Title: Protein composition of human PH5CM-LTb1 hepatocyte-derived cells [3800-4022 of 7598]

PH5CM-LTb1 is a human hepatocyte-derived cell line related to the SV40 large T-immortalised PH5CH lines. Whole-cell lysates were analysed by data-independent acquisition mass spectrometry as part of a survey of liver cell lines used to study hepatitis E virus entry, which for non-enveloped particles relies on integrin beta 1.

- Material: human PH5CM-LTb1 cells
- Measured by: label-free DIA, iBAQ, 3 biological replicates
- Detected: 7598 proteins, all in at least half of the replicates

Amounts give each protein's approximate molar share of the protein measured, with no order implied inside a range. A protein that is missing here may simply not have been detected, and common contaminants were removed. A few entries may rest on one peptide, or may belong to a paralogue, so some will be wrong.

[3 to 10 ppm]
gene name	description
AAK1	AP2-associated protein kinase 1
ACAA1	3-ketoacyl-CoA thiolase, peroxisomal
ACOX1	Peroxisomal acyl-coenzyme A oxidase 1
ADGRE5	Adhesion G protein-coupled receptor E5
AKAP1	A-kinase anchor protein 1, mitochondrial
ANKZF1	tRNA endonuclease ANKZF1
ARHGEF7	Rho guanine nucleotide exchange factor 7
ARL2BP	ADP-ribosylation factor-like protein 2-binding protein
ARMC10	Armadillo repeat-containing protein 10
ARMT1	Damage-control phosphatase ARMT1
ARPIN	Arpin
ASAP1	Arf-GAP with SH3 domain, ANK repeat and PH domain-containing protein 1
ATG7	Ubiquitin-like modifier-activating enzyme ATG7
B4GAT1	Beta-1,4-glucuronyltransferase 1
BAG5	BAG family molecular chaperone regulator 5
BCAT1	Branched-chain-amino-acid aminotransferase, cytosolic
BCL2L12	Bcl-2-like protein 12
BCL2L13	Bcl-2-like protein 13
BDH2	Dehydrogenase/reductase SDR family member 6
BLOC1S2	Biogenesis of lysosome-related organelles complex 1 subunit 2
BORCS5	BLOC-1-related complex subunit 5
BRMS1	Breast cancer metastasis-suppressor 1
C4A	Complement C4-A
C8orf82	UPF0598 protein C8orf82
CAAP1	Caspase activity and apoptosis inhibitor 1
CBL	E3 ubiquitin-protein ligase CBL
CCDC9	Coiled-coil domain-containing protein 9
CCNA2	Cyclin-A2
CCNT1	Cyclin-T1
CDC16	Cell division cycle protein 16 homolog
CETN3	Centrin-3
CHCHD6	MICOS complex subunit MIC25
CHM	Rab proteins geranylgeranyltransferase component A 1
CHMP4C	Charged multivesicular body protein 4c
CKS1B	Cyclin-dependent kinases regulatory subunit 1
CMAS	N-acylneuraminate cytidylyltransferase
COG1	Conserved oligomeric Golgi complex subunit 1
COL4A2	Collagen alpha-2(IV) chain
CRLF3	Cytokine receptor-like factor 3
CUTC	Copper homeostasis protein cutC homolog
DAPK3	Death-associated protein kinase 3
DBR1	Lariat debranching enzyme
DDX49	Probable ATP-dependent RNA helicase DDX49
DENND10	DENN domain-containing protein 10
DHRS1	Dehydrogenase/reductase SDR family member 1
DHX33	ATP-dependent RNA helicase DHX33
DNAJC13	DnaJ homolog subfamily C member 13
DNAJC21	DnaJ homolog subfamily C member 21
DPH2	2-(3-amino-3-carboxypropyl)histidine synthase subunit 2
DST	Dystonin
EHHADH	Peroxisomal bifunctional enzyme
ELMO2	Engulfment and cell motility protein 2
ELMOD2	ELMO domain-containing protein 2
ELP4	Elongator complex protein 4
ENOSF1	Mitochondrial enolase superfamily member 1
EPDR1	Mammalian ependymin-related protein 1
ERAP2	Endoplasmic reticulum aminopeptidase 2
ERGIC2	Endoplasmic reticulum-Golgi intermediate compartment protein 2
FAM133B	Protein FAM133B
FAM162A	Protein FAM162A
FAM83H	Protein FAM83H
FGF2	Fibroblast growth factor 2
FMN2	Formin-2
FN3K	Fructosamine-3-kinase
FNTB	Protein farnesyltransferase subunit beta
FOXRED1	FAD-dependent oxidoreductase domain-containing protein 1
FTSJ1	tRNA (cytidine(32)/guanosine(34)-2'-O)-methyltransferase
GATB	Glutamyl-tRNA(Gln) amidotransferase subunit B, mitochondrial
GCLC	Glutamate--cysteine ligase catalytic subunit
GFRA1	GDNF family receptor alpha-1
GLUL	Glutamine synthetase
GOLGB1	Golgin subfamily B member 1
GPATCH4	G patch domain-containing protein 4
GPSM1	G-protein-signaling modulator 1
GTF2E2	Transcription initiation factor IIE subunit beta
GTPBP10	GTP-binding protein 10
GTPBP3	5-taurinomethyluridine-[tRNA] synthase subunit GTPB3, mitochondrial
GULP1	PTB domain-containing engulfment adapter protein 1
HABP2	Factor VII-activating protease
HACL1	2-hydroxyacyl-CoA lyase 1
HDDC2	5'-deoxynucleotidase HDDC2
HEATR3	HEAT repeat-containing protein 3
HHIP	Hedgehog-interacting protein
HMGCL	Hydroxymethylglutaryl-CoA lyase, mitochondrial
HPS6	BLOC-2 complex member HPS6
IL6ST	Interleukin-6 receptor subunit beta
INO80E	INO80 complex subunit E
INPPL1	Phosphatidylinositol 3,4,5-trisphosphate 5-phosphatase 2
ISCA1	Iron-sulfur cluster assembly 1 homolog, mitochondrial
ITPK1	Inositol-tetrakisphosphate 1-kinase
JAGN1	Protein jagunal homolog 1
KCTD5	BTB/POZ domain-containing protein KCTD5
KIAA0930	Uncharacterized protein KIAA0930
KIF3A	Kinesin-like protein KIF3A
LMF2	Lipase maturation factor 2
LNPEP	Leucyl-cystinyl aminopeptidase
LYN	Tyrosine-protein kinase Lyn
MAFG	Transcription factor MafG
MALSU1	Mitochondrial assembly of ribosomal large subunit protein 1
MALT1	Mucosa-associated lymphoid tissue lymphoma translocation protein 1
MAP2K6	Dual specificity mitogen-activated protein kinase kinase 6
MCAT	Malonyl-CoA-acyl carrier protein transacylase, mitochondrial
MCL1	Induced myeloid leukemia cell differentiation protein Mcl-1
MDP1	Magnesium-dependent phosphatase 1
METTL15	12S rRNA N(4)-cytidine methyltransferase METTL15
METTL26	Methyltransferase-like 26
MFN2	Mitofusin-2
MIS12	Protein MIS12 homolog
MORC2	ATPase MORC2
MPHOSPH10	U3 small nucleolar ribonucleoprotein protein MPP10
MRPL10	Large ribosomal subunit protein uL10m
MRPL57	Large ribosomal subunit protein mL63
MVK	Mevalonate kinase
MYADM	Myeloid-associated differentiation marker
MYO18A	Unconventional myosin-XVIIIa
NAA20	N-alpha-acetyltransferase 20
NARS2	Asparaginyl-tRNA synthetase
NCDN	Neurochondrin
NCS1	Neuronal calcium sensor 1
NDUFAF1	Complex I intermediate-associated protein 30, mitochondrial
NEXN	Nexilin
NF2	Merlin
NFIA	Nuclear factor 1 A-type
NIPSNAP3A	Protein NipSnap homolog 3A
NIT1	Deaminated glutathione amidase
NKTR	NK-tumor recognition protein
NMNAT1	Nicotinamide/nicotinic acid mononucleotide adenylyltransferase 1
NMRAL1	NmrA-like family domain-containing protein 1
NSRP1	Nuclear speckle splicing regulatory protein 1
NT5DC1	5'-nucleotidase domain-containing protein 1
ORC5	Origin recognition complex subunit 5
OSBPL8	Oxysterol-binding protein-related protein 8
PATL1	Protein PAT1 homolog 1
PET100	Protein PET100 homolog, mitochondrial
PHPT1	14 kDa phosphohistidine phosphatase
PIGT	GPI-anchor transamidase component PIGT
PIK3R4	Phosphoinositide 3-kinase regulatory subunit 4
PIP4K2A	Phosphatidylinositol 5-phosphate 4-kinase type-2 alpha
PKN1	Serine/threonine-protein kinase N1
POLR1F	DNA-directed RNA polymerase I subunit RPA43
POU6F1	POU domain, class 6, transcription factor 1
PPFIA1	Liprin-alpha-1
PPIC	Peptidyl-prolyl cis-trans isomerase C
PPIP5K2	Inositol hexakisphosphate and diphosphoinositol-pentakisphosphate kinase 2
PPP4R3B	Serine/threonine-protein phosphatase 4 regulatory subunit 3B
PRC1	Protein regulator of cytokinesis 1
PRCC	Proline-rich protein PRCC
PREP	Prolyl endopeptidase
PRP4K	Serine/threonine-protein kinase PRP4 homolog
PRR11	Proline-rich protein 11
PTPN14	Tyrosine-protein phosphatase non-receptor type 14
QTRT2	Queuine tRNA-ribosyltransferase accessory subunit 2
RAB33B	Ras-related protein Rab-33B
RABEP2	Rab GTPase-binding effector protein 2
RAD51AP1	RAD51-associated protein 1
RANBP10	Ran-binding protein 10
RBBP6	E3 ubiquitin-protein ligase RBBP6
RBMX2	RNA-binding motif protein, X-linked 2
RELCH	RAB11-binding protein RELCH
RETSAT	All-trans-retinol 13,14-reductase
RFX1	MHC class II regulatory factor RFX1
RPF1	Ribosome production factor 1
RPS27A	Ubiquitin-ribosomal protein eS31 fusion protein
SCAF4	SR-related and CTD-associated factor 4
SCD	Stearoyl-CoA desaturase
SCLY	Selenocysteine lyase
SH2D4A	SH2 domain-containing protein 4A
SH3PXD2B	SH3 and PX domain-containing protein 2B
SIGMAR1	Sigma non-opioid intracellular receptor 1
SKIC3	Superkiller complex protein 3
SLC12A4	Solute carrier family 12 member 4
SLC38A1	Sodium-coupled neutral amino acid symporter 1
SLC39A7	Zinc transporter SLC39A7
SLU7	Pre-mRNA-splicing factor SLU7
SMARCD1	SWI/SNF-related matrix-associated actin-dependent regulator of chromatin subfamily D member 1
SMPD4	Sphingomyelin phosphodiesterase 4
SNX4	Sorting nexin-4
SP1	Transcription factor Sp1
SQLE	Squalene monooxygenase
STARD13	StAR-related lipid transfer protein 13
STEAP3	Metalloreductase STEAP3
STRIP1	Striatin-interacting protein 1
STRN4	Striatin-4
SUGP2	SURP and G-patch domain-containing protein 2
SUZ12	Polycomb protein SUZ12
SYF2	Pre-mRNA-splicing factor SYF2
TADA2B	Transcriptional adapter 2-beta
TAOK1	Serine/threonine-protein kinase TAO1
TAP1	Antigen peptide transporter 1
TBK1	Serine/threonine-protein kinase TBK1
TFIP11	Tuftelin-interacting protein 11
TGFB1I1	Transforming growth factor beta-1-induced transcript 1 protein
TIMMDC1	Complex I assembly factor TIMMDC1, mitochondrial
TMED4	Transmembrane emp24 domain-containing protein 4
TMED7	Transmembrane emp24 domain-containing protein 7
TNFAIP2	Tumor necrosis factor alpha-induced protein 2
TNFRSF10B	Tumor necrosis factor receptor superfamily member 10B
TNFRSF12A	Tumor necrosis factor receptor superfamily member 12A
TNS1	Tensin-1
TOR4A	Torsin-4A
TRAF2	TNF receptor-associated factor 2
TRAPPC11	Trafficking protein particle complex subunit 11
TRMT11	tRNA (guanine(10)-N(2))-methyltransferase TRMT11
TRUB2	Pseudouridylate synthase TRUB2, mitochondrial
TSPAN14	Tetraspanin-14
TSR3	18S rRNA aminocarboxypropyltransferase
TYW5	tRNA wybutosine-synthesizing protein 5
UBE2D3	Ubiquitin-conjugating enzyme E2 D3
UBE4B	Ubiquitin conjugation factor E4 B
UBR5	E3 ubiquitin-protein ligase UBR5
USP11	Ubiquitin carboxyl-terminal hydrolase 11
UTP6	U3 small nucleolar RNA-associated protein 6 homolog
VPS26B	Vacuolar protein sorting-associated protein 26B
VPS26C	Vacuolar protein sorting-associated protein 26C
VPS37C	Vacuolar protein sorting-associated protein 37C
WARS2	Tryptophan--tRNA ligase, mitochondrial
WASF1	Actin-binding protein WASF1
WDR13	WD repeat-containing protein 13
WDR26	WD repeat-containing protein 26
WFS1	Wolframin
WIPF2	WAS/WASL-interacting protein family member 2
WRAP53	Telomerase Cajal body protein 1
YIF1A	Protein YIF1A